# Homo sapiens RPL10A Large ribosomal subunit protein uL1 (entries 1 to 274 of 1370)

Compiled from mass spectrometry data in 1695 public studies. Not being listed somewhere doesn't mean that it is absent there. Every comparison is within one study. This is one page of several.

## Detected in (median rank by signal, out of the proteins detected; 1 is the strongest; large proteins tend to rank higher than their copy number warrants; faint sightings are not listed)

  CHP-212 cells [#22 of 1900 (1 study)]
  hESC-derived organoids [#46 of 7200 (1 study)]
  Merkel cell carcinoma xenograft tumor (Homo sapiens with Mus musculus) [#70 of 11000 (1 study)]
  HMy2.C1R cells [#61 of 7700 (1 study)]
  KM12C cells [#61 of 6800 (1 study)]
  CD4+ CAR-T cells [#53 of 5100 (1 study)]
  telencephalic organoids [#62 of 5900 (1 study)]
  KM12SM cells [#66 of 6700 (1 study)]
  BLM cells [#75 of 7700 (1 study)]
  SK-MEL-147 cells [#77 of 8000 (1 study)]
  Huh7 cells (Homo sapiens with MERS coronavirus) [#74 of 6900 (1 study)]
  exocrine pancreas [#69 of 5800 (2 studies, 48 to 90)]
  SU.86.86 cells [#81 of 7900 (1 study)]
  lymphoma cell lines [#96 of 9100 (1 study)]
  rectal cancer [#68 of 4000 (1 study)]
  293T cells (Homo sapiens with Severe acute respiratory syndrome coronavirus 2) [#97 of 7600 (1 study)]
  QBI-293 cells [#95 of 7000 (1 study)]
  ACH-3P cells [#59 of 2600 (1 study)]
  NCI-H23 cells [#86 of 5400 (2 studies, 83 to 88)]
  SW1990 cells [#100 of 7000 (1 study)]
  limbal epithelial stem cells [#79 of 4100 (1 study)]
  SK-N-BE(2)-C cells [#85 of 4700 (1 study)]
  RKO cells [#92 of 5200 (9 studies, middle half 86 to 130)]
  LS1034 cells [#120 of 7900 (1 study)]
  BT40 cells [#89 of 4600 (1 study)]
  KYSE-270 cells [#120 of 8300 (1 study)]
  SD-1 cells [#100 of 5700 (1 study)]
  gastric cancer cell lines [#120 of 7500 (1 study)]
  lung microvascular endothelial cells [#90 of 4600 (1 study)]
  cultured breast cell line [#110 of 6900 (1 study)]
  brain endothelial cells [#120 of 8500 (1 study)]
  BE(2)-C cells [#98 of 5400 (2 studies, 86 to 110)]
  prostate cancer cells [#120 of 7100 (3 studies, 96 to 480)]
  1321N1 cells [#140 of 11000 (1 study)]
  OCI cells [#74 of 2900 (1 study)]
  iPSC-derived endothelial cells [#110 of 6700 (1 study)]
  iPSC-derived myoblasts [#110 of 5700 (1 study)]
  HEK293T cells (Homo sapiens with Severe acute respiratory syndrome coronavirus 2) [#100 of 5200 (1 study)]
  LS180 cells [#150 of 11000 (1 study)]
  trophectoderm-like cells [#130 of 8600 (1 study)]
  HMEC-1 cells [#85 of 3300 (1 study)]
  low-grade serous ovarian cancer cells [#86 of 3400 (1 study)]
  Ramos cells [#100 of 4500 (5 studies, 74 to 210)]
  DAOY cells [#120 of 5900 (2 studies, 52 to 180)]
  kidney endothelial cells [#140 of 8500 (1 study)]
  pelvis [#110 of 5400 (1 study)]
  iPSC-derived cardiac cells [#130 of 6800 (1 study)]
  tumor pericytes [#120 of 5600 (1 study)]
  imBMEP-A cells [#92 of 3500 (1 study)]
  DU145 cells [#120 of 6200 (2 studies, 99 to 150)]
  Huh7 cells (Homo sapiens with SARS coronavirus) [#130 of 6500 (1 study)]
  HT-1080 cells [#110 of 5000 (5 studies, 100 to 180)]
  HUVEC [#120 of 6000 (7 studies, 43 to 430)]
  Calu-3 cells [#140 of 7400 (2 studies, 130 to 150)]
  MD55A3 cells [#140 of 7700 (1 study)]
  KM12L4a cells [#120 of 5600 (1 study)]
  Panc 10.05 cells [#120 of 5500 (1 study)]
  bone marrow reticulocytes [#69 of 1700 (1 study)]
  pericytes [#140 of 6500 (1 study)]
  SK-MEL-2 cells [#140 of 6600 (1 study)]
  HLE-B3 cells [#120 of 4600 (1 study)]
  293T cells [#130 of 5400 (2 studies, 98 to 150)]
  Calu-3 cells (Homo sapiens with Severe acute respiratory syndrome coronavirus 2) [#150 of 7400 (4 studies, 130 to 470)]
  OCI-AML5 cells [#130 of 5900 (1 study)]
  SW480 cells [#140 of 6500 (9 studies, middle half 80 to 240)]
  liver endothelial cells [#160 of 8400 (1 study)]
  A549-ACE2 cells (Homo sapiens with Severe acute respiratory syndrome-related coronavirus) [#130 of 5700 (1 study)]
  MOLT-16 cells [#100 of 3400 (1 study)]
  endothelial colony forming cells [#160 of 8300 (1 study)]
  HBEC3-KT cells [#120 of 4600 (1 study)]
  HAP1 cells [#150 of 7000 (12 studies, middle half 120 to 260)]
  lung endothelial cells [#160 of 8500 (1 study)]
  meibomian gland carcinoma cells [#110 of 3800 (1 study)]
  HFE145 cells [#87 of 2400 (1 study)]
  glioma stem cells [#150 of 7000 (3 studies, 55 to 350)]
  HUVEC-CS cells [#140 of 5900 (1 study)]
  double-positive cells [#140 of 5800 (1 study)]
  prostate cancer organoids [#150 of 7100 (1 study)]
  HEL92.1.7 cells [#140 of 5800 (1 study)]
  AC16 cells [#150 of 6500 (2 studies, 90 to 210)]
  OPM-2 cells [#170 of 8100 (1 study)]
  Huh7 cells (Homo sapiens with Severe acute respiratory syndrome coronavirus 2) [#140 of 5900 (2 studies, 120 to 160)]
  cardiac endothelial cells [#170 of 8400 (1 study)]
  Huh7 cells [#150 of 6500 (14 studies, middle half 130 to 180)]
  A431 cells [#150 of 6200 (4 studies, 100 to 250)]
  RCC4 cells [#150 of 6300 (1 study)]
  LP-1 cells [#170 of 8100 (1 study)]
  LPS141 cells [#150 of 6600 (1 study)]
  SK-N-SH cells (Homo sapiens with Severe acute respiratory syndrome coronavirus 2) [#130 of 4600 (1 study)]
  A549-ACE2 cells (Homo sapiens with Severe acute respiratory syndrome coronavirus 2) [#140 of 5700 (3 studies, 130 to 520)]
  blood outgrowth endothelial cells [#170 of 8300 (1 study)]
  OV81.2 cells [#160 of 7200 (1 study)]
  HEL cells [#140 of 5500 (1 study)]
  VL-17A cells [#150 of 6100 (1 study)]
  SK-MEL-28 cells [#160 of 7000 (2 studies, 150 to 170)]
  EOL-1 cells [#150 of 5900 (1 study)]
  differentiated neural progenitor cells [#150 of 5900 (1 study)]
  SH-SY5Y cells [#160 of 7100 (16 studies, middle half 130 to 370)]
  Caco-2 cells (Homo sapiens with Severe acute respiratory syndrome coronavirus 2) [#140 of 5100 (4 studies, 100 to 460)]
  LNCaP AI cells [#160 of 6700 (1 study)]
  vertebra [#150 of 5700 (1 study)]
  SNU-C5 cells (Homo sapiens with Escherichia coli) [#190 of 9100 (1 study)]
  SU-DIPGXIII cells [#100 of 2600 (1 study)]
  valve interstitial cells [#170 of 7600 (1 study)]
  CD4+CCR6+ T cells [#140 of 5000 (1 study)]
  SW1463 cells [#180 of 8600 (1 study)]
  skin tumor [#160 of 6500 (1 study)]
  aortic endothelial cells [#160 of 6100 (2 studies, 140 to 170)]
  OCI-AML2 cells [#140 of 5200 (2 studies, 100 to 190)]
  WM239A cells [#170 of 7200 (1 study)]
  pancreatic ductal adenocarcinoma xenograft (Homo sapiens with Mus musculus) [#110 of 2800 (1 study)]
  induced pluripotent stem cells [#170 of 7000 (20 studies, middle half 120 to 330)]
  ChiPS4 cells [#120 of 3900 (1 study)]
  OECM-1 cells [#160 of 6700 (1 study)]
  A549-ACE2 cells [#150 of 5700 (3 studies, 140 to 500)]
  MV4-11 cells [#160 of 6300 (6 studies, 73 to 250)]
  A549 cells (Homo sapiens with Influenza A virus) [#170 of 7100 (4 studies, 140 to 180)]
  ERα-CALUX cells [#140 of 4700 (1 study)]
  neurons [#160 of 5800 (1 study)]
  KG-1a cells [#160 of 6000 (1 study)]
  astrocytes (Homo sapiens with Human immunodeficiency virus 1 with Severe acute respiratory syndrome coronavirus 2) [#150 of 5600 (1 study)]
  bone marrow plasma cells [#140 of 4900 (2 studies, 100 to 190)]
  stem cell-derived cerebral organoids [#150 of 5600 (1 study)]
  cultured adipocytes [#160 of 6000 (1 study)]
  astrocytes (Homo sapiens with Severe acute respiratory syndrome coronavirus 2) [#160 of 5600 (1 study)]
  fibroblasts (Homo sapiens with Human betaherpesvirus 5) [#170 of 6900 (1 study)]
  TIG-3 cells [#170 of 6700 (1 study)]
  CD8+ CAR-T cells [#170 of 6400 (1 study)]
  osteoblasts [#180 of 7100 (1 study)]
  pancreas [#130 of 3600 (6 studies, 100 to 210)]
  lung adenocarcinoma cells [#160 of 5600 (3 studies, 140 to 370)]
  P12-ICHIKAWA cells [#120 of 3300 (1 study)]
  22Rv1 cells [#150 of 5100 (9 studies, middle half 86 to 200)]
  HT-29 cells [#180 of 7100 (6 studies, 90 to 740)]
  OCI-AML3 cells [#140 of 4300 (3 studies, 88 to 180)]
  EA.hy926 cells [#190 of 7900 (2 studies, 160 to 220)]
  H4 cells [#160 of 5100 (1 study)]
  RD cells [#190 of 7700 (2 studies, 180 to 210)]
  SiHa cells (Homo sapiens with Human papillomavirus type 16) [#140 of 3900 (1 study)]
  NT2-D1 cells [#150 of 4800 (1 study)]
  SCC61 cells [#130 of 3300 (1 study)]
  MUTZ-3 cells [#140 of 4200 (1 study)]
  HK-2 cells [#150 of 4600 (2 studies, 140 to 160)]
  astrocytes [#140 of 4000 (3 studies, 120 to 260)]
  CCRF-CEM cells [#130 of 3600 (1 study)]
  low-grade serous ovarian carcinoma cell lines [#160 of 5500 (1 study)]
  NLF cells [#130 of 3600 (1 study)]
  D283 Med cells [#220 of 9600 (1 study)]
  THP-1 cells (Homo sapiens with Mycobacterium marinum) [#120 of 3100 (1 study)]
  KG-1 cells [#170 of 6000 (1 study)]
  NB4 cells [#160 of 4900 (2 studies, 140 to 180)]
  mobilized peripheral blood CD34+ cells [#210 of 8300 (1 study)]
  aortic smooth muscle cells [#160 of 5300 (1 study)]
  Jurkat cells [#160 of 5000 (20 studies, middle half 110 to 230)]
  MDA-MB-415 cells [#140 of 4000 (1 study)]
  HCT116 cells [#160 of 5100 (34 studies, middle half 120 to 230)]
  AGS cells [#160 of 5300 (3 studies, 140 to 180)]
  hematopoietic stem cells [#130 of 3500 (1 study)]
  NUGC-4 cells [#110 of 2300 (1 study)]
  HepG2 cells [#180 of 5800 (21 studies, middle half 110 to 300)]
  ACHN cells [#130 of 3400 (1 study)]
  THP-1 cells (Homo sapiens with Semliki Forest virus) [#160 of 4900 (1 study)]
  H1792 cells [#120 of 2900 (1 study)]
  MKN45 cells [#110 of 2400 (1 study)]
  U-937 cells [#160 of 4900 (7 studies, 130 to 590)]
  SW620 cells [#160 of 5000 (6 studies, 67 to 370)]
  HSMM-C3 cells [#150 of 4100 (1 study)]
  MEL202 R625G-DEG cells [#210 of 7900 (1 study)]
  Flp-In 293 cells [#200 of 7700 (1 study)]
  SKM-1 cells [#180 of 6000 (1 study)]
  SK-N-BE(2) cells [#190 of 6600 (2 studies, 120 to 260)]
  embryonic stem cells [#200 of 7200 (5 studies, 77 to 340)]
  HPDE cells [#120 of 2500 (1 study)]
  HPNE cells [#160 of 4900 (1 study)]
  A549 cells (Homo sapiens with Severe acute respiratory syndrome coronavirus 2) [#150 of 4100 (4 studies, 130 to 420)]
  GP2d cells [#190 of 6200 (1 study)]
  MM6 cells [#180 of 5900 (1 study)]
  NCI-H1650 cells [#140 of 3300 (1 study)]
  UT-7 cells [#180 of 5900 (1 study)]
  liver sinusoidal endothelial cells [#200 of 6800 (1 study)]
  A549 cells [#190 of 6200 (33 studies, middle half 130 to 390)]
  IMR-90 cells [#210 of 7500 (1 study)]
  SNU-C5 cells [#210 of 8000 (1 study)]
  A375 cells [#180 of 5600 (16 studies, middle half 160 to 300)]
  ML-2 cells [#180 of 5800 (1 study)]
  cytotrophoblast progenitor cells [#130 of 2900 (1 study)]
  N/TERT keratinocytes [#160 of 4700 (1 study)]
  PEO1 cells [#190 of 6300 (1 study)]
  N/TERT-1 keratinocytes [#200 of 6900 (1 study)]
  melanoma [#210 of 7300 (3 studies, 180 to 640)]
  T-REx-293 cells [#200 of 7100 (2 studies, 160 to 250)]
  HFF-1 cells (Homo sapiens with Human betaherpesvirus 5) [#170 of 5100 (1 study)]
  leukemic stem/progenitor cells [#210 of 7800 (1 study)]
  BxPC-3 cells [#140 of 3300 (3 studies, 140 to 200)]
  Ishikawa cells [#180 of 5400 (2 studies, 150 to 210)]
  colon cancer cells [#190 of 6100 (1 study)]
  pericytes (Homo sapiens with Severe acute respiratory syndrome coronavirus 2) [#200 of 6500 (1 study)]
  pluripotent stem cells [#180 of 5600 (1 study)]
  HEK293 cells [#180 of 5400 (53 studies, middle half 140 to 220)]
  JHOC-5 cells [#200 of 6900 (2 studies, 100 to 310)]
  pericytes (Homo sapiens with Human immunodeficiency virus 1 with Severe acute respiratory syndrome coronavirus 2) [#200 of 6500 (1 study)]
  PC-3 cells [#190 of 5800 (10 studies, middle half 140 to 350)]
  H9 embryonic stem cells [#170 of 4600 (1 study)]
  PLB-985 cells [#190 of 5900 (1 study)]
  Hs 578T cells [#190 of 5600 (2 studies, 180 to 200)]
  U-87 MG cells [#180 of 5200 (4 studies, 89 to 290)]
  bronchial epithelial cells (Homo sapiens with Severe acute respiratory syndrome-related coronavirus) [#190 of 5400 (1 study)]
  choroid plexus organoids [#200 of 6300 (1 study)]
  cultured cancer cells [#230 of 8300 (1 study)]
  OV231 cells [#220 of 7200 (1 study)]
  bone marrow mesenchymal stem cells [#160 of 4000 (3 studies, 88 to 240)]
  T-ALL cells [#180 of 4800 (2 studies, 130 to 220)]
  mesenchymal stem cells [#180 of 4800 (4 studies, 120 to 300)]
  BT-549 cells [#200 of 5900 (4 studies, 120 to 480)]
  OMM2.5 cells [#150 of 3400 (1 study)]
  COR-L24 cells [#240 of 8500 (1 study)]
  BEAS-2B cells [#130 of 2500 (3 studies, 120 to 220)]
  JeKo-1 cells [#190 of 5500 (1 study)]
  NBL-S cells [#160 of 3900 (1 study)]
  H441 cells [#230 of 7600 (3 studies, 100 to 550)]
  neuroepithelial stem cells [#150 of 3200 (1 study)]
  CD4+ T cells [#190 of 5200 (4 studies, 160 to 310)]
  SKOV3-IP1 cells [#210 of 6300 (1 study)]
  patient-derived tumoroids [#210 of 6600 (1 study)]
  fibroblasts [#200 of 5700 (6 studies, 97 to 360)]
  AC16 cells (Homo sapiens with Severe acute respiratory syndrome coronavirus 2) [#170 of 4400 (1 study)]
  KM12 cells [#200 of 5500 (2 studies, 180 to 210)]
  LNCaP cells [#190 of 5000 (8 studies, middle half 160 to 350)]
  A-498 cells [#190 of 5300 (2 studies, 160 to 230)]
  Huh7 xenograft tumor (Homo sapiens with Mus musculus) [#180 of 4400 (1 study)]
  organotypic epidermis [#220 of 6700 (1 study)]
  MOLM-13 cells [#180 of 4800 (4 studies, 160 to 840)]
  RH36 cells [#170 of 4300 (1 study)]
  neural stem cells [#240 of 8400 (2 studies, 130 to 350)]
  HEK293T cells [#180 of 4700 (50 studies, middle half 130 to 300)]
  HCC1937 cells [#170 of 4100 (1 study)]
  SIG-M5 cells [#200 of 5800 (1 study)]
  Panc-1 cells [#200 of 5300 (9 studies, middle half 140 to 300)]
  NCI-H1975 cells [#200 of 5500 (2 studies, 110 to 290)]
  NCI-H2030 cells [#200 of 5600 (2 studies, 160 to 250)]
  U1 cells (Homo sapiens with Human immunodeficiency virus 1) [#220 of 6400 (1 study)]
  SET-2 cells [#210 of 5900 (1 study)]
  DLD-1 cells [#170 of 3800 (9 studies, middle half 130 to 220)]
  Mono-Mac-6 cells [#210 of 6000 (1 study)]
  bronchial epithelial cells (Homo sapiens with Severe acute respiratory syndrome coronavirus 2) [#200 of 5400 (1 study)]
  KMS-34 cells [#190 of 4700 (1 study)]
  GAMG cells [#230 of 7000 (2 studies, 160 to 300)]
  cervical squamous cell carcinoma cells [#220 of 6300 (1 study)]
  MKN cells [#130 of 2200 (1 study)]
  BJ-5ta cells [#220 of 6400 (1 study)]
  hepatic stellate cells [#220 of 6400 (1 study)]
  ECRF24 cells [#160 of 3300 (1 study)]
  K562 cells [#210 of 5900 (24 studies, middle half 130 to 710)]
  umbilical vein endothelial cells [#180 of 4100 (6 studies, 120 to 210)]
  ovarian tumor [#240 of 7300 (3 studies, 210 to 350)]
  fibroblasts (Homo sapiens with human cytomegalovirus) [#230 of 6600 (1 study)]
  HEK293A cells [#180 of 4400 (1 study)]
  NUGC cells [#130 of 2200 (1 study)]
  hCMEC/D3 cells [#210 of 5500 (2 studies, 160 to 250)]
  microglia [#240 of 7200 (1 study)]
  RS4;11 cells [#210 of 5800 (1 study)]
  ME-1 cells [#210 of 5800 (1 study)]
  SW48 cells [#160 of 3400 (1 study)]
  H4 neuroglioma cells [#160 of 3500 (1 study)]
  dermal lymphatic endothelial cells [#190 of 4600 (1 study)]
  HEK293 Flp-In cells [#260 of 8400 (1 study)]
  MCF10A cells [#160 of 3400 (11 studies, middle half 110 to 220)]
  Kasumi-1 cells [#190 of 4500 (3 studies, 68 to 720)]
  SUP-T1 cells [#150 of 2700 (2 studies, 86 to 210)]
  OVCAR-8 cells [#220 of 6000 (3 studies, 160 to 240)]
  LM3 cells [#210 of 5300 (1 study)]
  iPSC-derived podocytes [#170 of 3400 (1 study)]
  pelvis bone marrow [#210 of 5500 (1 study)]
  PEER cells [#170 of 3400 (1 study)]